# Protein composition of purified heart mitochondria from control (floxed Polrmt) mice [1-208 of 835]

Mitochondria were isolated from mouse hearts by differential centrifugation and further purified on a Percoll density gradient before label-free mass spectrometry. The animals carry loxP-flanked Polrmt alleles but no Cre recombinase, so they have normal mitochondrial RNA polymerase and serve as controls for a heart conditional knockout of that gene.

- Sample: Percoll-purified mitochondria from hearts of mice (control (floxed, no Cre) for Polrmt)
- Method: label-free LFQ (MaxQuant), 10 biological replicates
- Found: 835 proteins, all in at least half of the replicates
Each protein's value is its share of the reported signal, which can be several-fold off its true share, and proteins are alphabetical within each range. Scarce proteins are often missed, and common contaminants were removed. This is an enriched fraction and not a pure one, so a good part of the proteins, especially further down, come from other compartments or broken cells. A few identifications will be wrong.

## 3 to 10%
{"Gene": "Aco2", "Protein name": "Aconitate hydratase, mitochondrial"}
{"Gene": "Atp5f1a", "Protein name": "ATP synthase F(1) complex subunit alpha, mitochondrial"}
{"Gene": "Atp5f1b", "Protein name": "ATP synthase F(1) complex catalytic subunit beta, mitochondrial"}
{"Gene": "Hadha", "Protein name": "Trifunctional enzyme subunit alpha, mitochondrial"}
{"Gene": "Slc25a4", "Protein name": "ADP/ATP translocase 1"}

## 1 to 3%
{"Symbol": "Acaa2", "Protein": "3-ketoacyl-CoA thiolase, mitochondrial"}
{"Symbol": "Acadl", "Protein": "Long-chain specific acyl-CoA dehydrogenase, mitochondrial"}
{"Symbol": "Acadvl", "Protein": "Very long-chain specific acyl-CoA dehydrogenase, mitochondrial"}
{"Symbol": "Atp5pd", "Protein": "ATP synthase peripheral stalk subunit d, mitochondrial"}
{"Symbol": "Atp5po", "Protein": "ATP synthase peripheral stalk subunit OSCP, mitochondrial"}
{"Symbol": "Ckmt2", "Protein": "Creatine kinase S-type, mitochondrial"}
{"Symbol": "Cs", "Protein": "Citrate synthase, mitochondrial"}
{"Symbol": "Etfa", "Protein": "Electron transfer flavoprotein subunit alpha, mitochondrial"}
{"Symbol": "Got2", "Protein": "Aspartate aminotransferase, mitochondrial"}
{"Symbol": "Hadhb", "Protein": "Trifunctional enzyme subunit beta, mitochondrial"}
{"Symbol": "Hspd1", "Protein": "60 kDa heat shock protein, mitochondrial"}
{"Symbol": "Idh2", "Protein": "Isocitrate dehydrogenase [NADP], mitochondrial"}
{"Symbol": "Mdh2", "Protein": "Malate dehydrogenase, mitochondrial"}
{"Symbol": "Ndufs1", "Protein": "NADH-ubiquinone oxidoreductase 75 kDa subunit, mitochondrial"}
{"Symbol": "Ogdh", "Protein": "2-oxoglutarate dehydrogenase complex component E1"}
{"Symbol": "Sdha", "Protein": "Succinate dehydrogenase [ubiquinone] flavoprotein subunit, mitochondrial"}
{"Symbol": "Uqcrc1", "Protein": "Cytochrome b-c1 complex subunit 1, mitochondrial"}
{"Symbol": "Uqcrc2", "Protein": "Cytochrome b-c1 complex subunit 2, mitochondrial"}

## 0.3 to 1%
{"Gene": "Acadm", "Description": "Medium-chain specific acyl-CoA dehydrogenase, mitochondrial"}
{"Gene": "Acads", "Description": "Short-chain specific acyl-CoA dehydrogenase, mitochondrial"}
{"Gene": "Acat1", "Description": "Acetyl-CoA acetyltransferase, mitochondrial"}
{"Gene": "Acot2", "Description": "Acyl-coenzyme A thioesterase 2, mitochondrial"}
{"Gene": "Atp5f1c", "Description": "ATP synthase F(1) complex subunit gamma, mitochondrial"}
{"Gene": "Atp5me", "Description": "ATP synthase F(0) complex subunit e, mitochondrial"}
{"Gene": "Atp5pb", "Description": "ATP synthase peripheral stalk subunit b, mitochondrial"}
{"Gene": "Cox4i1", "Description": "Cytochrome c oxidase subunit 4 isoform 1, mitochondrial"}
{"Gene": "Cox5a", "Description": "Cytochrome c oxidase subunit 5A, mitochondrial"}
{"Gene": "Cox5b", "Description": "Cytochrome c oxidase subunit 5B, mitochondrial"}
{"Gene": "Cox6b1", "Description": "Cytochrome c oxidase subunit 6B1"}
{"Gene": "Cox6c", "Description": "Cytochrome c oxidase subunit 6C"}
{"Gene": "Cpt2", "Description": "Carnitine O-palmitoyltransferase 2, mitochondrial"}
{"Gene": "Cyc1", "Description": "Cytochrome c1, heme protein, mitochondrial"}
{"Gene": "Decr1", "Description": "2,4-dienoyl-CoA reductase [(3E)-enoyl-CoA-producing], mitochondrial"}
{"Gene": "Dlat", "Description": "Dihydrolipoyllysine-residue acetyltransferase component of pyruvate dehydrogenase complex, mitochondrial"}
{"Gene": "Dld", "Description": "Dihydrolipoyl dehydrogenase, mitochondrial"}
{"Gene": "Dlst", "Description": "Dihydrolipoyllysine-residue succinyltransferase component of 2-oxoglutarate dehydrogenase complex, mitochondrial"}
{"Gene": "Ech1", "Description": "Delta(3,5)-Delta(2,4)-dienoyl-CoA isomerase, mitochondrial"}
{"Gene": "Eci1", "Description": "Enoyl-CoA delta isomerase 1, mitochondrial"}
{"Gene": "Etfb", "Description": "Electron transfer flavoprotein subunit beta"}
{"Gene": "Etfdh", "Description": "Electron transfer flavoprotein-ubiquinone oxidoreductase, mitochondrial"}
{"Gene": "Fh", "Description": "Fumarate hydratase, mitochondrial"}
{"Gene": "Gatd3", "Description": "Glutamine amidotransferase-like class 1 domain-containing protein 3, mitochondrial"}
{"Gene": "Hadh", "Description": "Hydroxyacyl-coenzyme A dehydrogenase, mitochondrial"}
{"Gene": "Hspa9", "Description": "Stress-70 protein, mitochondrial"}
{"Gene": "Idh3a", "Description": "Isocitrate dehydrogenase [NAD] subunit alpha, mitochondrial"}
{"Gene": "Idh3b", "Description": "Isocitrate dehydrogenase [NAD] subunit, mitochondrial"}
{"Gene": "Idh3g", "Description": "Isocitrate dehydrogenase [NAD] subunit gamma 1, mitochondrial"}
{"Gene": "Immt", "Description": "MICOS complex subunit Mic60"}
{"Gene": "Lrpprc", "Description": "Leucine-rich PPR motif-containing protein, mitochondrial"}
{"Gene": "Mtco2", "Description": "Cytochrome c oxidase subunit 2"}
{"Gene": "Ndufa10", "Description": "NADH dehydrogenase [ubiquinone] 1 alpha subcomplex subunit 10, mitochondrial"}
{"Gene": "Ndufa4", "Description": "Cytochrome c oxidase subunit NDUFA4"}
{"Gene": "Ndufa8", "Description": "NADH dehydrogenase [ubiquinone] 1 alpha subcomplex subunit 8"}
{"Gene": "Ndufa9", "Description": "NADH dehydrogenase [ubiquinone] 1 alpha subcomplex subunit 9, mitochondrial"}
{"Gene": "Ndufs2", "Description": "NADH dehydrogenase [ubiquinone] iron-sulfur protein 2, mitochondrial"}
{"Gene": "Ndufv1", "Description": "NADH dehydrogenase [ubiquinone] flavoprotein 1, mitochondrial"}
{"Gene": "Nipsnap2", "Description": "Protein NipSnap homolog 2"}
{"Gene": "Nnt", "Description": "NAD(P) transhydrogenase, mitochondrial"}
{"Gene": "Oxct1", "Description": "Succinyl-CoA:3-ketoacid coenzyme A transferase 1, mitochondrial"}
{"Gene": "Pdha1", "Description": "Pyruvate dehydrogenase E1 component subunit alpha, somatic form, mitochondrial"}
{"Gene": "Pdhb", "Description": "Pyruvate dehydrogenase E1 component subunit beta, mitochondrial"}
{"Gene": "Sdhb", "Description": "Succinate dehydrogenase [ubiquinone] iron-sulfur subunit, mitochondrial"}
{"Gene": "Slc25a3", "Description": "Solute carrier family 25 member 3"}
{"Gene": "Slc25a5", "Description": "ADP/ATP translocase 2"}
{"Gene": "Sod2", "Description": "Superoxide dismutase [Mn], mitochondrial"}
{"Gene": "Sucla2", "Description": "Succinate--CoA ligase [ADP-forming] subunit beta, mitochondrial"}
{"Gene": "Suclg1", "Description": "Succinate--CoA ligase [ADP/GDP-forming] subunit alpha, mitochondrial"}
{"Gene": "Tufm", "Description": "Elongation factor Tu, mitochondrial"}
{"Gene": "Uqcrb", "Description": "Cytochrome b-c1 complex subunit 7"}
{"Gene": "Uqcrfs1", "Description": "Cytochrome b-c1 complex subunit Rieske, mitochondrial"}
{"Gene": "Uqcrh", "Description": "Cytochrome b-c1 complex subunit 6, mitochondrial"}
{"Gene": "Uqcrq", "Description": "Cytochrome b-c1 complex subunit 8"}
{"Gene": "Vdac1", "Description": "Non-selective voltage-gated ion channel VDAC1"}

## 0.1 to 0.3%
{"Gene": "Acot13", "Name": "Acyl-coenzyme A thioesterase 13"}
{"Gene": "Acsl1", "Name": "Long-chain-fatty-acid--CoA ligase 1"}
{"Gene": "Acss1", "Name": "Acetyl-coenzyme A synthetase 2-like, mitochondrial"}
{"Gene": "Aifm1", "Name": "Apoptosis-inducing factor 1, mitochondrial"}
{"Gene": "Aldh2", "Name": "Aldehyde dehydrogenase, mitochondrial"}
{"Gene": "Aldh6a1", "Name": "Methylmalonate-semialdehyde/malonate-semialdehyde dehydrogenase [acylating], mitochondrial"}
{"Gene": "Apool", "Name": "MICOS complex subunit Mic27"}
{"Gene": "Atp5f1d", "Name": "ATP synthase F(1) complex subunit delta, mitochondrial"}
{"Gene": "Atp5f1e", "Name": "ATP synthase F(1) complex subunit epsilon, mitochondrial"}
{"Gene": "Atp5mf", "Name": "ATP synthase F(0) complex subunit f, mitochondrial"}
{"Gene": "Atp5mg", "Name": "ATP synthase F(0) complex subunit g, mitochondrial"}
{"Gene": "Atp5pf", "Name": "ATP synthase peripheral stalk subunit F6, mitochondrial"}
{"Gene": "Chchd3", "Name": "MICOS complex subunit Mic19"}
{"Gene": "Cisd1", "Name": "CDGSH iron-sulfur domain-containing protein 1"}
{"Gene": "Coq8a", "Name": "Atypical kinase COQ8A, mitochondrial"}
{"Gene": "Coq9", "Name": "Ubiquinone biosynthesis protein COQ9, mitochondrial"}
{"Gene": "Cox6a2", "Name": "Cytochrome c oxidase subunit 6A2, mitochondrial"}
{"Gene": "Cox7a1", "Name": "Cytochrome c oxidase subunit 7A1, mitochondrial"}
{"Gene": "Cox7a2", "Name": "Cytochrome c oxidase subunit 7A2, mitochondrial"}
{"Gene": "Cox7c", "Name": "Cytochrome c oxidase subunit 7C, mitochondrial"}
{"Gene": "Cox8b", "Name": "Cytochrome c oxidase subunit 8B, mitochondrial"}
{"Gene": "Cpt1b", "Name": "Carnitine O-palmitoyltransferase 1, muscle isoform"}
{"Gene": "Crat", "Name": "Carnitine O-acetyltransferase"}
{"Gene": "Cycs", "Name": "Cytochrome c, somatic"}
{"Gene": "Echs1", "Name": "Enoyl-CoA hydratase, mitochondrial"}
{"Gene": "Hibch", "Name": "3-hydroxyisobutyryl-CoA hydrolase, mitochondrial"}
{"Gene": "Hk1", "Name": "Hexokinase-1"}
{"Gene": "Hsd17b10", "Name": "3-hydroxyacyl-CoA dehydrogenase type-2"}
{"Gene": "Hsdl2", "Name": "Hydroxysteroid dehydrogenase-like protein 2"}
{"Gene": "Hspe1", "Name": "10 kDa heat shock protein, mitochondrial"}
{"Gene": "Ivd", "Name": "Isovaleryl-CoA dehydrogenase, mitochondrial"}
{"Gene": "Lonp1", "Name": "Lon protease homolog, mitochondrial"}
{"Gene": "Myh6", "Name": "Myosin-6"}
{"Gene": "Ndufa12", "Name": "NADH dehydrogenase [ubiquinone] 1 alpha subcomplex subunit 12"}
{"Gene": "Ndufa13", "Name": "NADH dehydrogenase [ubiquinone] 1 alpha subcomplex subunit 13"}
{"Gene": "Ndufa2", "Name": "NADH dehydrogenase [ubiquinone] 1 alpha subcomplex subunit 2"}
{"Gene": "Ndufa5", "Name": "NADH dehydrogenase [ubiquinone] 1 alpha subcomplex subunit 5"}
{"Gene": "Ndufa6", "Name": "NADH dehydrogenase [ubiquinone] 1 alpha subcomplex subunit 6"}
{"Gene": "Ndufa7", "Name": "NADH dehydrogenase [ubiquinone] 1 alpha subcomplex subunit 7"}
{"Gene": "Ndufb10", "Name": "NADH dehydrogenase [ubiquinone] 1 beta subcomplex subunit 10"}
{"Gene": "Ndufb4", "Name": "NADH dehydrogenase [ubiquinone] 1 beta subcomplex subunit 4"}
{"Gene": "Ndufb8", "Name": "NADH dehydrogenase [ubiquinone] 1 beta subcomplex subunit 8, mitochondrial"}
{"Gene": "Ndufb9", "Name": "NADH dehydrogenase [ubiquinone] 1 beta subcomplex subunit 9"}
{"Gene": "Ndufc2", "Name": "NADH dehydrogenase [ubiquinone] 1 subunit C2"}
{"Gene": "Ndufs3", "Name": "NADH dehydrogenase [ubiquinone] iron-sulfur protein 3, mitochondrial"}
{"Gene": "Ndufs4", "Name": "NADH dehydrogenase [ubiquinone] iron-sulfur protein 4, mitochondrial"}
{"Gene": "Ndufs5", "Name": "NADH dehydrogenase [ubiquinone] iron-sulfur protein 5"}
{"Gene": "Ndufs6", "Name": "NADH dehydrogenase [ubiquinone] iron-sulfur protein 6, mitochondrial"}
{"Gene": "Ndufs7", "Name": "NADH dehydrogenase [ubiquinone] iron-sulfur protein 7, mitochondrial"}
{"Gene": "Ndufs8", "Name": "NADH dehydrogenase [ubiquinone] iron-sulfur protein 8, mitochondrial"}
{"Gene": "Ndufv2", "Name": "NADH dehydrogenase [ubiquinone] flavoprotein 2, mitochondrial"}
{"Gene": "Ogdhl", "Name": "2-oxoglutarate dehydrogenase-like, mitochondrial"}
{"Gene": "Opa1", "Name": "Dynamin-like GTPase OPA1, mitochondrial"}
{"Gene": "Pdhx", "Name": "Pyruvate dehydrogenase protein X component, mitochondrial"}
{"Gene": "Phb1", "Name": "Prohibitin 1"}
{"Gene": "Phb2", "Name": "Prohibitin-2"}
{"Gene": "Ppif", "Name": "Peptidyl-prolyl cis-trans isomerase F, mitochondrial"}
{"Gene": "Prdx3", "Name": "Thioredoxin-dependent peroxide reductase, mitochondrial"}
{"Gene": "Prdx5", "Name": "Peroxiredoxin-5, mitochondrial"}
{"Gene": "Samm50", "Name": "Sorting and assembly machinery component 50 homolog"}
{"Gene": "Slc25a11", "Name": "Mitochondrial 2-oxoglutarate/malate carrier protein"}
{"Gene": "Slc25a12", "Name": "Electrogenic aspartate/glutamate antiporter SLC25A12, mitochondrial"}
{"Gene": "Slc25a13", "Name": "Electrogenic aspartate/glutamate antiporter SLC25A13, mitochondrial"}
{"Gene": "Slc25a20", "Name": "Mitochondrial carnitine/acylcarnitine carrier protein"}
{"Gene": "Uqcr10", "Name": "Cytochrome b-c1 complex subunit 9"}
{"Gene": "Vdac2", "Name": "Non-selective voltage-gated ion channel VDAC2"}
{"Gene": "Vdac3", "Name": "Non-selective voltage-gated ion channel VDAC3"}
{"Gene": "Vwa8", "Name": "von Willebrand factor A domain-containing protein 8"}

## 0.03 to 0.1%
{"Gene": "Acad12", "Name": "Acyl-Coenzyme A dehydrogenase family, member 12"}
{"Gene": "Acad9", "Name": "Complex I assembly factor ACAD9, mitochondrial"}
{"Gene": "Actc1", "Name": "Actin, alpha cardiac muscle 1"}
{"Gene": "Afg3l2", "Name": "Mitochondrial inner membrane m-AAA protease component AFG3L2"}
{"Gene": "Ak3", "Name": "GTP:AMP phosphotransferase AK3, mitochondrial"}
{"Gene": "Aldh1b1", "Name": "Aldehyde dehydrogenase X, mitochondrial"}
{"Gene": "Aldh4a1", "Name": "Delta-1-pyrroline-5-carboxylate dehydrogenase, mitochondrial"}
{"Gene": "Aldh5a1", "Name": "Succinate-semialdehyde dehydrogenase, mitochondrial"}
{"Gene": "Apoo", "Name": "MICOS complex subunit Mic26"}
{"Gene": "Atad3a", "Name": "ATPase family AAA domain-containing protein 3A"}
{"Gene": "Atp2a2", "Name": "Sarcoplasmic/endoplasmic reticulum calcium ATPase 2"}
{"Gene": "Atp5if1", "Name": "ATPase inhibitor, mitochondrial"}
{"Gene": "Atp5mk", "Name": "ATP synthase F(0) complex subunit k, mitochondrial"}
{"Gene": "Bcat2", "Name": "Branched-chain-amino-acid aminotransferase, mitochondrial"}
{"Gene": "Bckdha", "Name": "2-oxoisovalerate dehydrogenase subunit alpha, mitochondrial"}
{"Gene": "C1qbp", "Name": "Complement component 1 Q subcomponent-binding protein, mitochondrial"}
{"Gene": "Clybl", "Name": "Citramalyl-CoA lyase, mitochondrial"}
{"Gene": "Coq3", "Name": "Ubiquinone biosynthesis O-methyltransferase, mitochondrial"}
{"Gene": "Coq6", "Name": "Ubiquinone biosynthesis monooxygenase COQ6, mitochondrial"}
{"Gene": "Cox6a1", "Name": "Cytochrome c oxidase subunit 6A1, mitochondrial"}
{"Gene": "Dbt", "Name": "Lipoamide acyltransferase component of branched-chain alpha-keto acid dehydrogenase complex, mitochondrial"}
{"Gene": "Dhrs4", "Name": "Dehydrogenase/reductase SDR family member 4"}
{"Gene": "Eci2", "Name": "Enoyl-CoA delta isomerase 2"}
{"Gene": "Fam162a", "Name": "Protein FAM162A"}
{"Gene": "Gfm1", "Name": "Elongation factor G, mitochondrial"}
{"Gene": "Glud1", "Name": "Glutamate dehydrogenase 1, mitochondrial"}
{"Gene": "Grpel1", "Name": "GrpE protein homolog 1, mitochondrial"}
{"Gene": "Hibadh", "Name": "3-hydroxyisobutyrate dehydrogenase, mitochondrial"}
{"Gene": "Hint2", "Name": "Adenosine 5'-monophosphoramidase HINT2"}
{"Gene": "Hk2", "Name": "Hexokinase-2"}
{"Gene": "Iars2", "Name": "Isoleucine--tRNA ligase, mitochondrial"}
{"Gene": "Kgd4", "Name": "Alpha-ketoglutarate dehydrogenase component 4"}
{"Gene": "Letm1", "Name": "Mitochondrial proton/calcium exchanger protein"}
{"Gene": "Macrod1", "Name": "ADP-ribose glycohydrolase MACROD1"}
{"Gene": "Mccc1", "Name": "Methylcrotonoyl-CoA carboxylase subunit alpha, mitochondrial"}
{"Gene": "Mccc2", "Name": "Methylcrotonoyl-CoA carboxylase beta chain, mitochondrial"}
{"Gene": "Me3", "Name": "NADP-dependent malic enzyme, mitochondrial"}
{"Gene": "Mmut", "Name": "Methylmalonyl-CoA mutase, mitochondrial"}
{"Gene": "Mpc1", "Name": "Mitochondrial pyruvate carrier 1"}
{"Gene": "Mpc2", "Name": "Mitochondrial pyruvate carrier 2"}
{"Gene": "Mrpl12", "Name": "Large ribosomal subunit protein bL12m"}
{"Gene": "Mtatp8", "Name": "ATP synthase F(0) complex subunit 8"}
{"Gene": "Mtx2", "Name": "Metaxin-2"}
{"Gene": "Ndufa11", "Name": "NADH dehydrogenase [ubiquinone] 1 alpha subcomplex subunit 11"}
{"Gene": "Ndufa3", "Name": "NADH dehydrogenase [ubiquinone] 1 alpha subcomplex subunit 3"}
{"Gene": "Ndufab1", "Name": "Acyl carrier protein, mitochondrial"}
{"Gene": "Ndufb11", "Name": "NADH dehydrogenase [ubiquinone] 1 beta subcomplex subunit 11, mitochondrial"}
{"Gene": "Ndufb3", "Name": "NADH dehydrogenase [ubiquinone] 1 beta subcomplex subunit 3"}
{"Gene": "Ndufb5", "Name": "NADH dehydrogenase [ubiquinone] 1 beta subcomplex subunit 5, mitochondrial"}
{"Gene": "Ndufb6", "Name": "NADH dehydrogenase [ubiquinone] 1 beta subcomplex subunit 6"}
{"Gene": "Ndufb7", "Name": "NADH dehydrogenase [ubiquinone] 1 beta subcomplex subunit 7"}
{"Gene": "Ndufv3", "Name": "NADH:ubiquinone oxidoreductase core subunit V3"}
{"Gene": "Oat", "Name": "Ornithine aminotransferase, mitochondrial"}
{"Gene": "Opa3", "Name": "Optic atrophy 3 protein homolog"}
{"Gene": "Pcca", "Name": "Propionyl-CoA carboxylase alpha chain, mitochondrial"}
{"Gene": "Pccb", "Name": "Propionyl-CoA carboxylase beta chain, mitochondrial"}
{"Gene": "Pdk2", "Name": "[Pyruvate dehydrogenase (acetyl-transferring)] kinase isozyme 2, mitochondrial"}
{"Gene": "Ppa2", "Name": "Inorganic pyrophosphatase 2, mitochondrial"}
{"Gene": "Slirp", "Name": "SRA stem-loop-interacting RNA-binding protein, mitochondrial"}
{"Gene": "Suclg2", "Name": "Succinate--CoA ligase [GDP-forming] subunit beta, mitochondrial"}
{"Gene": "Timm44", "Name": "Mitochondrial import inner membrane translocase subunit TIM44"}
{"Gene": "Trap1", "Name": "Heat shock protein 75 kDa, mitochondrial"}

ATP synthase F1 subunits, the ADP/ATP translocase and enzymes of the citric acid cycle and fatty acid beta-oxidation (aconitase, trifunctional enzyme, malate dehydrogenase, acyl-CoA dehydrogenases) lead the list, as expected for the highly oxidative, fat-burning heart. The mitochondrial creatine kinase Ckmt2 also ranks high, in keeping with the phosphocreatine shuttle of muscle. The mtDNA-encoded COX1 subunit ranks far lower than nuclear-encoded complex IV subunits and the mtDNA-encoded COX2, so its value is unlikely to reflect its true amount. Values are each protein's share of the total measured intensity, not absolute amounts.